PF3D7_1034700 – ADP-ribosylation factor-like protein 1, Plasmodium falciparum

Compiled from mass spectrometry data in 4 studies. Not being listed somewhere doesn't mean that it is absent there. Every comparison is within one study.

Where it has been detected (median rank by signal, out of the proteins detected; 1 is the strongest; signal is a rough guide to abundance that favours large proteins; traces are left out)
asexual blood stage (Plasmodium falciparum with Homo sapiens) [#2000 of 5900 (1 study)]
cultured cells [#1700 of 3800 (2 studies, 1500 to 1900)]
gametocytes [#1900 of 4300 (1 study)]
stage V gametocytes [#1400 of 2300 (1 study)]